At5g30495 – Fcf2 pre-rRNA processing protein in Arabidopsis thaliana

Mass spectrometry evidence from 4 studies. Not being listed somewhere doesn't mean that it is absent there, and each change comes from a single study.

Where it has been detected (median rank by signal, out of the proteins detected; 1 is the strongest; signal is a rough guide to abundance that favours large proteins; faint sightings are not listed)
- mature pollen | no. 1500 of 3700 (1 study)
- whole plant | no. 5500 of 10000 (1 study)

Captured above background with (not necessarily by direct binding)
- anti-GFP pull-downs from nuclear extracts of induced inflorescences of Arabidopsis thaliana pSPL:SPL-GFP pAP1:AP1-GR ap1 cal plants at 9 days after induction vs nuclear extracts of induced inflorescences of Arabidopsis thaliana pSPL:SPL-GFP pAP1:AP1-GR ap1 cal plants at 9 days after induction | SPL-GFP anti-GFP pull-down vs input | 3.7x (n=4)
- anti-FLAG immunoprecipitates from crosslinked nuclei of Arabidopsis thaliana seedlings | VRN1-FLAG line #37 IP vs IP in wild type without the transgene | 12x (n=2)